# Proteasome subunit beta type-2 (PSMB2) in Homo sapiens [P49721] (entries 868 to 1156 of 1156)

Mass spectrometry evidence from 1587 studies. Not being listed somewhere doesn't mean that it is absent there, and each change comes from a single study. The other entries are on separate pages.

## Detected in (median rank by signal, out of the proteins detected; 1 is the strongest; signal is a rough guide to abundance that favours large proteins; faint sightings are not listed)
• HFF cells infected with parasites (Toxoplasma gondii with Homo sapiens); rank 2400 of 4000 (1 study)
• iPSC-derived cardioids; rank 2500 of 4600 (1 study)
• HCCLM3 cells; rank 3000 of 5800 (1 study)
• 451Lu cells; rank 2600 of 4000 (1 study)
• differentiated neural progenitor cells; rank 3500 of 5900 (1 study)
• RC-K8 cells; rank 4700 of 7800 (1 study)

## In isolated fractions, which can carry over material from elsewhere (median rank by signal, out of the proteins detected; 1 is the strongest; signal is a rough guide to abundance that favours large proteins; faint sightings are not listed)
• LNCaP cells, extracellular vesicles; rank 21 of 3800 (1 study)
• cingulate gyrus, sarkosyl-insoluble fraction; rank 51 of 1100 (1 study)
• RL95-2 cells, extracellular vesicles; rank 67 of 1400 (1 study)
• LS1034 cells, culture medium; rank 150 of 5700 (1 study)
• THP-1 cells, culture medium; rank 110 of 2000 (1 study)
• AGS cells, extracellular vesicles; rank 98 of 1400 (1 study)
• IMR-90 cells, soluble fraction; rank 230 of 7100 (1 study)
• iPSC-derived cardiomyocytes, culture medium; rank 110 of 1500 (1 study)
• AGS cells, extracellular vesicles (Homo sapiens with Helicobacter pylori); rank 120 of 1600 (1 study)
• SW480 cells, culture medium; rank 180 of 3700 (2 studies, 150 to 210)
• HEK293F cells, cytoplasm; rank 250 of 5700 (1 study)
• ASC52telo cells, extracellular vesicles; rank 200 of 3700 (1 study)
• breast fibroblasts, extracellular vesicles; rank 120 of 1100 (1 study)
• endothelial cells, extracellular vesicles; rank 120 of 1100 (1 study)
• PC-3 cells, extracellular vesicles; rank 210 of 3600 (1 study)
• BEAS-2B cells, cytoplasm; rank 220 of 3800 (1 study)
• COLO 205 cells, culture medium; rank 170 of 2200 (1 study)
• HEK293T cells, extracellular vesicles; rank 170 of 2100 (2 studies)
• colorectal cancer cell lines, culture medium; rank 240 of 4100 (1 study)
• apoptotic bodies, extracellular vesicles; rank 180 of 2200 (1 study)
• lung cancer cell lines, culture medium; rank 250 of 4100 (1 study)
• DiFi cells, extracellular nanoparticles; rank 140 of 1300 (1 study)
• MCF-7 cells, culture medium; rank 95 of 580 (1 study)
• angular gyrus, sarkosyl-insoluble fraction; rank 360 of 7500 (1 study)
• OMM2.5 cells, extracellular vesicles; rank 170 of 1600 (1 study)
• red blood cells, membranes; rank 150 of 1100 (1 study)
• HD-MB03 cells, nucleus; rank 210 of 2200 (1 study)
• Brodmann area 39 cortex, sarkosyl-insoluble fraction; rank 160 of 1200 (1 study)
• HEK293F cells, cytosol; rank 250 of 2900 (1 study)
• MDA-MB-231 cells, sheddome supernatant; rank 210 of 2100 (1 study)
• AC16 cells, extracellular vesicles; rank 220 of 2000 (1 study)
• MHCC97L cells, culture medium; rank 160 of 1100 (1 study)
• foreskin fibroblasts, cytoplasm; rank 380 of 5900 (1 study)
• HEK293 cells, soluble fraction; rank 320 of 4300 (1 study)
• foreskin fibroblasts, nucleus; rank 330 of 4500 (1 study)
• Jurkat cells, extracellular vesicles; rank 210 of 1600 (1 study)
• A549 cells, late endosomes (Homo sapiens with Influenza A virus); rank 450 of 7200 (1 study)
• pancreatic ductal adenocarcinoma cells, secretome; rank 300 of 3100 (1 study)
• Caco-2 cells, culture medium; rank 250 of 2100 (2 studies, 200 to 290)
• umbilical vein endothelial cells, mitochondria; rank 300 of 2900 (1 study)
• LoVo cells, culture medium; rank 250 of 2100 (1 study)
• cancer-associated fibroblasts, culture medium; rank 350 of 4100 (1 study)
• HT-29 cells, culture medium; rank 260 of 2200 (1 study)
• pancreatic cancer cell lines, culture medium; rank 360 of 4100 (1 study)
• HCT116 cells, culture medium; rank 280 of 2400 (2 studies, 170 to 380)
• BLaER1 cells, chromatin; rank 390 of 4800 (1 study)
• spinal microtissues, culture medium; rank 160 of 830 (1 study)
• glioblastoma cells, culture medium; rank 280 of 2300 (2 studies)
• HEK293 cells, cytosol; rank 340 of 3500 (1 study)
• HUVEC, culture medium; rank 330 of 3100 (1 study)
• monocyte-derived macrophages, culture medium; rank 180 of 930 (1 study)
• H1299 cells, nuclear inclusions; rank 350 of 3300 (1 study)
• 16HBE14o- cells, extracellular vesicles; rank 170 of 830 (1 study)
• H1650 cells, culture medium; rank 160 of 730 (1 study)
• Huh7 cells, culture medium; rank 240 of 1400 (1 study)
• HEK293 cells, culture medium; rank 270 of 1900 (2 studies, 240 to 300)
• Capan-2 cells, culture medium; rank 150 of 560 (1 study)
• MDA-MB-231 cells, cytosol; rank 420 of 4200 (1 study)
• frontal cortex, sarkosyl-insoluble fraction; rank 300 of 2100 (1 study)
• mesenchymal stromal cells, extracellular vesicles; rank 300 of 2200 (1 study)
• NGP cells, plasma membrane; rank 490 of 5500 (1 study)
• umbilical vein endothelial cells, mitochondria (Homo sapiens with Acinetobacter baumannii); rank 340 of 2600 (1 study)
• neuroblastoma tumoroids, culture medium; rank 240 of 1200 (1 study)
• engineered vascular tissue, soluble extract; rank 630 of 8100 (1 study)
• C-33 A cells, cytoplasm; rank 340 of 2300 (1 study)
• middle frontal gyrus, membranes; rank 290 of 1700 (1 study)
• MDA-MB-231 cells, extracellular vesicles; rank 300 of 1800 (3 studies, 210 to 350)
• HNSCC cell lines, culture medium; rank 390 of 3000 (1 study)
• THP-1 macrophages, culture medium; rank 240 of 1100 (2 studies, 230 to 260)
• myotubes, culture medium; rank 370 of 2500 (1 study)
• RT4 cells, amyloid fraction; rank 270 of 1300 (1 study)
• SW1573 cells, culture medium; rank 240 of 970 (1 study)
• MIA PaCa-2 cells, membranes; rank 370 of 2300 (1 study)
• lung, soluble fraction; rank 370 of 2300 (1 study)
• HCT116 cells, cytoplasm; rank 430 of 3000 (2 studies, 410 to 440)
• blood, depleted of abundant proteins; rank 210 of 710 (1 study)
• brain microvascular endothelial cells, extracellular vesicles (Homo sapiens with Escherichia coli); rank 280 of 1200 (1 study)
• MDA-MB-231 cells, membranes; rank 530 of 4300 (1 study)
• brain microvascular endothelial cells, extracellular vesicles; rank 320 of 1500 (1 study)
• breast cancer cell lines, culture medium; rank 310 of 1500 (1 study)
• hippocampus, lysis buffer extract; rank 540 of 4300 (1 study)
• pancreatic stellate cells, culture medium; rank 380 of 2100 (1 study)
• HEK293F cells, nucleus; rank 610 of 5100 (1 study)
• H522 cells, culture medium; rank 300 of 1300 (1 study)
• liver, S9 fraction; rank 250 of 850 (1 study)
• JEG-3 cells, extracellular vesicles (Homo sapiens with Zika virus); rank 350 of 1600 (1 study)
• HPDE cells, culture medium; rank 390 of 2000 (1 study)
• HepG2 cells, culture medium; rank 300 of 1100 (1 study)
• colorectal cancer organoids, culture medium; rank 550 of 3700 (1 study)
• U2OS cells, microtubule-enriched residue; rank 490 of 2800 (1 study)
• PLB-985 cells, extracellular vesicles; rank 360 of 1500 (1 study)
• HEK293T cells, mitochondria; rank 500 of 2900 (1 study)
• dental pulp stem cells, culture medium; rank 450 of 2300 (1 study)
• adipocytes, culture medium; rank 380 of 1600 (1 study)
• induced pluripotent stem cells, culture medium; rank 380 of 1600 (1 study)
• PANC-1 cells, culture medium; rank 460 of 2200 (2 studies, 380 to 540)
• HaCaT cells, culture medium; rank 330 of 1100 (1 study)
• ascites, extracellular vesicles; rank 480 of 2400 (2 studies, 180 to 780)
• neutrophils, cytosol; rank 390 of 1500 (1 study)
• SUIT-2 cells, culture medium; rank 430 of 1900 (1 study)
• A549 cells, early endosomes (Homo sapiens with Influenza A virus); rank 870 of 7400 (1 study)
• stem cells from human exfoliated deciduous teeth, culture medium; rank 460 of 2100 (1 study)
• MCF-7 cells, extracellular vesicles; rank 460 of 2000 (2 studies, 380 to 540)
• brain microvascular endothelial cells, culture medium; rank 420 of 1700 (1 study)
• kidney organoids, cellular fraction; rank 650 of 4100 (1 study)
• keratinocytes, culture medium; rank 420 of 1600 (1 study)
• H2228 cells, culture medium; rank 380 of 1300 (1 study)
• U2OS cells, nucleus; rank 580 of 3100 (1 study)
• retina, lysis buffer extract; rank 690 of 4400 (1 study)
• U2OS cells, mitochondria-enriched membranes; rank 650 of 3900 (1 study)
• PLB-985 cells, extracellular vesicles (Homo sapiens with Aspergillus fumigatus); rank 410 of 1500 (1 study)
• MIA PaCa-2 cells, culture medium; rank 540 of 2600 (2 studies, 370 to 700)
• RKO cells, culture medium; rank 500 of 2200 (1 study)
• fibroblasts, culture medium; rank 390 of 1300 (1 study)
• MDA-MB-231 cells, culture medium; rank 580 of 2800 (2 studies, 530 to 640)
• C91/PL cells, virions (Homo sapiens with Human T-lymphotropic virus 1); rank 500 of 2100 (1 study)
• JEG-3 cells, extracellular vesicles; rank 450 of 1600 (1 study)
• U937 cells, culture medium; rank 510 of 2100 (1 study)
• vascular smooth muscle cells, extracellular vesicles; rank 710 of 3900 (1 study)
• HEK293T cells, gel filtration complex fractions; rank 460 of 1500 (1 study)
• MDA-MB-468 cells, culture medium; rank 580 of 2400 (1 study)
• HCT116 cells, nucleus; rank 710 of 3500 (3 studies, 500 to 790)
• neuroblastoma xenograft, plasma membrane; rank 790 of 4300 (1 study)
• bone marrow mesenchymal stromal cells, culture medium; rank 540 of 1900 (1 study)
• HAP1 cells, mitochondria; rank 640 of 2700 (1 study)
• iPSC-derived cardiac fibroblast matrix, decellularized extracellular matrix; rank 920 of 5700 (1 study)
• K562 cells, NP-40-soluble fraction; rank 900 of 5400 (1 study)
• HIPEC cells, extracellular vesicles (Homo sapiens with Human betaherpesvirus 5); rank 590 of 2300 (1 study)
• 3D bone model, culture medium; rank 610 of 2300 (1 study)
• induced pluripotent stem cells, mitochondria-enriched membranes; rank 750 of 3300 (1 study)
• HEK293 cells, mitochondria; rank 870 of 4200 (1 study)
• HEK293T cells, lysosomes; rank 700 of 2700 (1 study)
• U2OS cells, mitochondrial membranes; rank 820 of 3600 (1 study)
• MEG-01 cells, secretome; rank 700 of 2300 (1 study)
• K562 cells, lysosomal insoluble fraction; rank 870 of 3600 (1 study)
• SH-SY5Y cells, plasma membrane; rank 1000 of 4600 (1 study)
• 16HBE14o- cells, microvesicles (Homo sapiens with Mycobacteroides abscessus); rank 1000 of 4500 (1 study)
• fibroblasts, mitochondria-enriched membranes; rank 870 of 3100 (1 study)
• BEAS-2B cells, nucleus; rank 960 of 3600 (1 study)
• HEK293T cells, microsomes; rank 1300 of 6400 (1 study)
• MDA-MB-231 cells, nucleus; rank 1100 of 4600 (1 study)
• HBEC34-KT cells, culture medium; rank 1200 of 5000 (1 study)
• kidney organoids, extracellular matrix; rank 1000 of 3500 (1 study)
• hippocampus, RIPA buffer extract; rank 1100 of 4200 (1 study)
• NLF cells, plasma membrane; rank 1100 of 4300 (1 study)
• NBL-S cells, plasma membrane; rank 1200 of 4800 (1 study)
• Kelly cells, plasma membrane; rank 990 of 3400 (1 study)
• rhabdomyosarcoma cells, membranes; rank 1200 of 4500 (1 study)
• liver, microsomes; rank 1100 of 3800 (1 study)
• IMR-5 cells, plasma membrane; rank 1200 of 4500 (1 study)
• iPSC-derived astrocytes, extracellular vesicles; rank 1100 of 3600 (1 study)
• retina, RIPA buffer extract; rank 1200 of 4600 (1 study)
• 16HBE14o- cells, microvesicles; rank 1100 of 3800 (1 study)
• IMR-90 cells, insoluble fraction; rank 1600 of 7300 (1 study)
• naive pluripotent stem cells, chromatin; rank 1600 of 5600 (1 study)
• SK-N-BE(2)-C cells, plasma membrane; rank 1500 of 4900 (1 study)
• fibroblasts, cytosol (Homo sapiens with Murine respirovirus); rank 1700 of 5900 (1 study)
• fibroblasts, cytosol; rank 1700 of 6100 (1 study)
• Huh7 cells, cytoplasm; rank 1700 of 5700 (1 study)

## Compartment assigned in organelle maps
• proteasome; U2OS cells, Flp-In 293 cells, HEK293 cells, iPSC-CMs, CFBE41o- cells, A549 cells

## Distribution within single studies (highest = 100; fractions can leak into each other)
• RKO cells 100, induced pluripotent stem cells 63, HT-29 cells 44
• MM1 cells 100, SET-2 cells 92, SD-1 cells 81, MM6 cells 79, down to ML-2 cells 29
• Panc 10.05 cells 100, PANC-1 cells 88, MIA PaCa-2 cells 86, SW1990 cells 78, down to AsPC-1 cells 43
• HepG2 cells 100, Huh-6 cells 80, HuH-1 cells 78, PLC/PRF/5 cells 77, down to PH5CH-LTm cells 49
• GIN31 cells 100, GIN8 cells 70, GIN28 cells 54, astrocytes 45
• fractions of neural stem cells: cytosol 100, whole 87, nucleus 30
• fractions of DiFi cells: heavy extracellular vesicles 100, non-vesicular fraction 19
• fractions of HEK293T cells: microsomes 100, REEP5-positive ER membrane vesicles 74, whole 54
• fractions of HEK293T cells: microsomes 100, SEC61b-positive ER membrane vesicles 54, whole 52
• fractions of MDA-MB-231 cells: large extracellular vesicles 100, blebbisomes 76, motile vesicles 60, small extracellular vesicles 35

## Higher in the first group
• PeS-9 (4 µM, 48 h) vs DMSO vehicle — human 22Rv1 prostate cancer cells — 1.9-fold (n=3)
• term vs second trimester gestation — extracellular vesicles isolated from human amniotic fluid — 2.1-fold (n=6)
• end of surgery vs before surgery — serum of patients undergoing elective major surgery — 2.5-fold (n=20)
• first postoperative day vs before surgery — serum of patients undergoing elective major surgery — 1.8-fold (n=20)
• SARS-CoV-2 infection (24 h) vs mock — human Calu-3 cells — 1.5-fold (n=3)
• interferon gamma (600 ng/ml, 48 h) vs DMSO vehicle control — colorectal cancer patient-derived organoid cells expanded in culture — 1.4-fold (n=3)
• 3D bioreactor vs 2D plate culture, supermeres — conditioned medium of human DiFi colorectal cancer cells — 8.7-fold (n=3)
• heat shock vs control — crude chromatin fraction of human HEK293 cells — 5.9-fold (n=3)
• heat shock followed by recovery vs control — crude chromatin fraction of human HEK293 cells — 5.2-fold (n=3)
• Httex1 72Q vs Httex1 16Q — urea-soluble insoluble fraction of human HEK293 cells transfected with huntingtin exon 1 constructs — 4.2-fold (n=3)
• Httex1 72Q-GFP vs GFP alone — urea-soluble insoluble fraction of human HEK293 cells transfected with huntingtin exon 1 constructs — 4.3-fold (n=3)
• MG132 vs untreated, in wild type — mitochondria isolated from human HEK293 cells — 2.5-fold (n=3)
• MG132 vs DMSO in cysteine-free medium — human HEK293T cells — 2.4-fold (n=4)
• MLN4924 vs DMSO in cysteine-free medium — human HEK293T cells — 1.8-fold (n=4)
• TNFα and IL-1β stimulation (14 days) vs unstimulated — small extracellular vesicles from the supernatant of human iPSC-derived astrocytes — 1.6-fold (n=5)
• IFNγ plus LPS (48 h) vs untreated — macrophages differentiated from human induced pluripotent stem cells — 1.8-fold (n=3)
• ATP6V1E1 knockdown vs non-targeting control — lysosomes isolated by Lyso-IP from human K562 CRISPRi cells (total lysosomal extract) — 1.4-fold (n=3)
• TGF-β1 (24 h) vs untreated — culture medium of human kidney PDGFRβ+ mesenchymal cells — 1.9-fold (n=3)
• hepatocellular carcinoma vs intrahepatic cholangiocarcinoma on normal liver — fresh-frozen tumour tissue from patients with liver or bile duct cancers — 2.9-fold (n=6)
• fibrotic honeycomb airways vs non-fibrotic control airways — airway cells laser-microdissected from human lung tissue sections — 1.5-fold (n=6)
• WEHI-092 (6 h) vs DMSO — human MDA-MB-231 breast cancer cells — 1.5-fold (n=5)
• CPYPP (10 µM, 24 h) vs untreated — human MDA-MB-435 cells — quantified only in CPYPP (n=2)
• formalin-fixed paraffin-embedded vs fresh frozen preservation — WHO grade I meningioma tumour tissue from patients — 3.2-fold (n=8)
• BCL2 inhibitor (72 h) vs DMSO — human high-grade serous ovarian cancer cells — 2.6-fold (n=3)
• pancreatoblastoma vs normal — formalin-fixed paraffin-embedded pancreas tissue from people — 1.6-fold (n=9)
• differentiated vs undifferentiated, wild type — human SH-SY5Y neuroblastoma cells — 2.1-fold (n=3)
• differentiation for 10 days vs undifferentiated, wild type — human SH-SY5Y neuroblastoma cells — 1.7-fold (n=3)
• abrocitinib 4 weeks vs before treatment, lesional skin — skin tape strips from adults with moderate-to-severe atopic dermatitis, abrocitinib arm — 2-fold (n=11)
• postoperative leakage vs no leakage, day 1 after surgery — postoperative abdominal drain fluid from patients after pancreatic surgery — 1.7-fold (n=14)
• postoperative leakage vs no leakage, day 3 after surgery — postoperative abdominal drain fluid from patients after pancreatic surgery — 2.1-fold (n=14)
• Sertoli cell only syndrome vs obstructive azoospermia with normal spermatogenesis — formalin-fixed paraffin-embedded testis biopsies from men with azoospermia — 1.6-fold (n=9)

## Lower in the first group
• 22Rv1 prostate cancer cells vs benign RWPE-1 cells, both in MEM — human 22Rv1 prostate cancer cells vs human RWPE-1 benign prostate epithelial cells — 1.6-fold (n=3)
• dBET6-resistant vs parental — human A1847 ovarian cancer cells — 1.8-fold (n=4)
• 4 months after COVID-19 vs acute phase — serum from human adults depleted of abundant proteins — 3.7-fold (n=16)
• adipogenic differentiation (14 days) vs undifferentiated — human bone marrow-derived mesenchymal stromal cells expanded in culture — 1.8-fold (n=5)
• wild-type anastellin (30 µM, 24 h) vs untreated — conditioned basal media from primary human coronary artery smooth muscle cells — 2.5-fold (n=3)
• STM METTL3 inhibitor vs DMSO — secreted proteins in conditioned medium of cultured human cells — 2.7-fold (n=4)
• STM METTL3 inhibitor vs DMSO — cultured human cells — 1.3-fold (n=4)
• PFN1 overexpression vs empty vector — human NCI-H1299 lung adenocarcinoma cells — 2-fold (n=3)
• TGFB1 (10 ng/mL, 48 h) vs untreated — human HCCLM3 hepatocellular carcinoma cells — 1.9-fold (n=3)
• LYSET knockout vs wild type — lysosomes purified from human HEK293T cells — 3-fold (n=3)
• narciclasine (24 h) vs DMSO — human HMC3 microglial cells — 1.5-fold (n=3)
• MERS-CoV infection (24 h) vs mock — human Huh7 hepatoma cells — 1.3-fold (n=3)
• day 5 vs day 3 of doxycycline-induced NGN3 differentiation — human NGN3-inducible iPSC-derived neurons (NGN3m line) differentiated in culture — 1.6-fold (n=3)
• day 7 of differentiation vs day 0 iPSCs — human Ff-I01 iPSCs differentiated into hepatocyte-like cells in 2D culture — 1.6-fold (n=3)
• day 9 of differentiation vs day 0 iPSCs — human Ff-I01 iPSCs differentiated into hepatocyte-like cells in 2D culture — 1.7-fold (n=3)
• day 11 of differentiation vs day 0 iPSCs — human Ff-I01 iPSCs differentiated into hepatocyte-like cells in 2D culture — 2.5-fold (n=3)
• day 13 of differentiation vs day 0 iPSCs — human Ff-I01 iPSCs differentiated into hepatocyte-like cells in 2D culture — 2.8-fold (n=3); this study has 2 more such comparisons
• differentiation day 3 (72 h) vs proliferating myoblasts (day -1) — immortalized human KM155C25 skeletal muscle satellite cells — 1.7-fold (n=3)
• differentiation day 4 (96 h) vs proliferating myoblasts (day -1) — immortalized human KM155C25 skeletal muscle satellite cells — 1.6-fold (n=3)
• hepatocellular carcinoma tumor vs adjacent non-tumor tissue — liver tissue from patients with hepatocellular carcinoma — 1.6-fold (n=124)
• co-culture with neural progenitor cells vs spheroids alone — human MCF-7 breast cancer cells FACS-sorted from 3D spheroids — 1.4-fold (n=4)
• cisplatin-induced drug-resistant cells vs parental — single human PC3 prostate cancer cells — 1.6-fold (n=72)
• late-stage vs early-stage model — bioprinted 3D vascularized placenta barrier tissue models made from primary human trophoblasts and stroma cells — 2.5-fold (n=3)
• blood frozen at -80 °C for 21 days vs fresh, ultracentrifuged vesicles — erythrocyte membrane vesicles from human donor erythrocytes, purified by ultracentrifugation on a citrate cushion — 10-fold (n=3)

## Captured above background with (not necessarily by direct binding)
• FLAG-RSK3 pull-down vs empty FLAG vector pull-down — anti-FLAG pull-downs from human 293GP cells — 5.8-fold (n=3)
• TXNDC15-GFP pull-down vs control IP — GFP pull-downs from human cultured epithelial cells — 10-fold (n=2)
• anti-FLAG (FLAG-TCF7L1) pull-down vs IgG control — chromatin immunoprecipitates from doxycycline-induced human H9-TCF7L1 embryonic stem cells — quantified only in FLAG-TCF7L1 (n=3)
• GSE1-V5 pull-down vs untagged control pull-down, both etoposide-treated — anti-V5 pull-downs from human HAP1 cells — 2.3-fold (n=3)
• PSMB4-tagged pull-down vs untagged wild-type control, not crosslinked — streptavidin pull-downs from human HCT116 cells — 600-fold (n=3)
• RPN11-tag pull-down vs untagged wild-type control, both crosslinked — streptavidin pull-downs from human HCT116 cells — 93-fold (n=2)
• RPN11-biotin pull-down vs untagged wild-type control, not crosslinked — streptavidin pull-downs from human HCT116 cells — 120-fold (n=2)
• RPN1-biotin pull-down vs untagged wild-type control, not cross-linked — streptavidin pull-downs from human HCT116 cells — 590-fold (n=2)
• biotin-tagged PSMB4 pull-down vs untagged wild-type control, both crosslinked — streptavidin pull-downs from in situ SDA-photo-crosslinked human HCT116 cells — 360-fold (n=3)
• ubiquitin bait vs empty beads — affinity enrichments from human HEK293 cell extracts — 6.1-fold (n=3)
• non-hydrolyzable pS65-ubiquitin bait vs empty beads — affinity enrichments from human HEK293 cell extracts — 3.4-fold (n=3)
• PSMA4-miniTurbo pull-down vs miniTurbo-only control pull-down, both untreated — streptavidin pull-downs of biotinylated proteins from human HEK293 (Flp-In T-REx) cells expressing PSMA4-miniTurbo vs streptavidin pull-downs of biotinylated proteins from human HEK293 (Flp-In T-REx) cells expressing miniTurbo alone — 14-fold (n=4)
• hydroxylamine-treated (S-palmitoylated protein enrichment) vs no hydroxylamine control — acyl-biotin exchange streptavidin pull-downs from human HEK293 cells — 15-fold (n=4)
• mature ISG15 bait vs eDHFR bait, both with interferon-α for 24 h — anti-FLAG Virotrap particle pull-downs from human HEK293T cells — 3.7-fold (n=4)
• non-conjugatable ISG15 bait vs eDHFR bait, both with interferon-α for 24 h — anti-FLAG Virotrap particle pull-downs from human HEK293T cells — 3.8-fold (n=4)
• ISG15 precursor bait vs eDHFR bait, both with interferon-α for 24 h — anti-FLAG Virotrap particle pull-downs from human HEK293T cells — 2.8-fold (n=4)
• ubiquitin pull-down vs empty beads — Strep-Tactin pull-downs from human HEK293T cell lysate — 6.3-fold (n=3)
• Strep-tagged ubiquitin pull-down vs empty beads — Strep-Tactin pull-downs from human HEK293T whole cell extract — 24-fold (n=3)
• GFP-TRIB2 pull-down vs GFP alone — anti-GFP pull-downs from human HEK293T cells transiently expressing GFP-fusion proteins — 5-fold (n=3)
• PSMA4-BirA* pull-down vs BirA* alone — streptavidin pull-downs from human HEK293T (Flp-In T-REx 293) cells with tetracycline-induced expression of the biotin ligase BirA*, grown with biotin — 32-fold (n=4)
• ZFAND1 full-length pull-down vs eDHFR control — Virotrap particle anti-FLAG pull-downs from human HEK293T cells — quantified only in ZFAND1 full-length (n=3)
• ZFAND1 N-terminal proteoform pull-down vs eDHFR control — Virotrap particle anti-FLAG pull-downs from human HEK293T cells — quantified only in ZFAND1 proteoform (n=3)
• E6AP-Ub conjugate pull-down vs empty beads — Strep-Tactin XT pull-downs from human HEK293T cell lysate — quantified only in E6AP-Ub bait (n=3)
• HBc-HA pull-down vs empty vector control pull-down — anti-HA pull-downs from human HepG2-NTCP cells transfected with empty vector or HA-tagged hepatitis B virus core protein — 7.4-fold (n=3)
• APH1A-miniTurbo pull-down vs GFP-miniTurbo, both DMSO — streptavidin pull-downs of miniTurbo proximity labelling in human KBM7 cells — 2.6-fold (n=3)
• probe-labelled vs no-probe control, in tumor tissue — lung tumor tissue of non-small cell lung cancer patients — quantified only in Tumor probe (n=10)
• GFP-VPS4a pull-down vs GFP control pull-down — anti-GFP pull-downs from human U2OS cells — 5.2-fold (n=3)
• Myc-PKC alpha wild-type pull-down vs empty vector pull-down — anti-Myc pull-downs from human U87MG glioblastoma cells transfected with Myc-tagged PKC alpha constructs — 3.3-fold (n=3)
• Myc-PKC alpha D463H pull-down vs empty vector pull-down — anti-Myc pull-downs from human U87MG glioblastoma cells transfected with Myc-tagged PKC alpha constructs — 3.6-fold (n=3)

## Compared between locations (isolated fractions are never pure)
• late vs early endosomes, infected without amphotericin B — Homo sapiens A549 cells — 2.6-fold higher (n=3)
• adipocyte-fraction EVs vs stromal vascular fraction EVs — Homo sapiens extracellular vesicles — 1.8-fold lower (n=11)
• EV-rich SEC fraction vs bulk protein SEC fraction — Homo sapiens ascites — 2.1-fold lower (n=12)
• density fraction 4 (endo-lysosomal-enriched EVs) vs fraction 1 (plasma membrane-enriched EVs) — extracellular vesicles isolated by density gradient from postmortem brain tissue of individuals with Alzheimer's disease — 1.8-fold lower (n=8)
• nucleus vs cytosol, resting cells — Homo sapiens CD4+ T cells — 2.9-fold lower (n=3)
• membrane/organelle fraction vs cytosol, resting cells — Homo sapiens CD4+ T cells — 1.7-fold lower (n=3)
• nucleus vs cytoplasm in mock-infected cells — Homo sapiens cultured cells — 3.7-fold lower (n=4)
• exomeres vs extracellular vesicle pellet, 2D culture — conditioned medium of human DiFi colorectal cancer cells — 2.5-fold higher (n=3)
• supermeres vs extracellular vesicle pellet, 2D culture — conditioned medium of human DiFi colorectal cancer cells — 17-fold lower (n=3)
• exomeres vs extracellular vesicle pellet, 3D culture — conditioned medium of human DiFi colorectal cancer cells — 3.1-fold higher (n=3)
• supermeres vs extracellular vesicle pellet, 3D culture — conditioned medium of human DiFi colorectal cancer cells — 3.4-fold lower (n=3)
• heavy EVs vs small EVs — conditioned medium of human DiFi colorectal cancer cells grown in a 3D hollow-fiber bioreactor — quantified only in Heavy EVs (n=4)
• embryonic stem cells vs foreskin fibroblasts — Homo sapiens — 1.5-fold higher (n=3)
• fibroblastic foci vs IPF alveoli — laser-capture microdissected formalin-fixed lung tissue from humans — 2.3-fold lower (n=12)
• nuclear vs cytoplasmic fraction, mock-infected — Homo sapiens foreskin fibroblasts — 1.6-fold higher (n=3)
• nuclear fraction vs cytoplasmic fraction — Homo sapiens HEK293F cells — 2.1-fold lower (n=4)
• microsomes vs cell lysate — human HEK293T cells expressing cleavable epitope-tagged REEP5 — 1.7-fold higher (n=3)
• microsomes vs cell lysate — human HEK293T cells expressing cleavable epitope-tagged SEC61b — 1.8-fold higher (n=3)
• HepG2 cells vs PH5CH hepatocytes — Homo sapiens — 1.8-fold higher (n=3)
• HT-29 cells vs iPSCs — Homo sapiens — 1.4-fold lower (n=3)
• MoVes vs small EVs — extracellular vesicles from human MDA-MB-231 breast cancer cells — 1.8-fold higher (n=3)
• nucleus vs whole cell input — human neural stem cells — 2.6-fold lower (n=4)
• nucleus vs cytosol — human neural stem cells — 3.1-fold lower (n=4)
• ductal organoids vs exocrine tissue — Homo sapiens — 2.8-fold higher (n=2)
• large EVs vs small EVs, both from non-demented controls — Homo sapiens prefrontal cortex — 2.6-fold lower (n=3, technical repeats)
• RKO cells vs iPSCs — Homo sapiens — 1.6-fold higher (n=3)
• small membrane-bound remnants vs cell lysate — human SW480 colorectal cancer cells — 1.7-fold lower (n=3)
• small membrane-bound remnants vs cell lysate — human SW620 colorectal cancer cells — 1.7-fold lower (n=3)

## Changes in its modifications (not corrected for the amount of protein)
• K169 acetylation (P49721): HDAC3 knockout with catalytically inactive HDAC3 vs wild type — human HAP1 cells — 1.7-fold lower (n=3)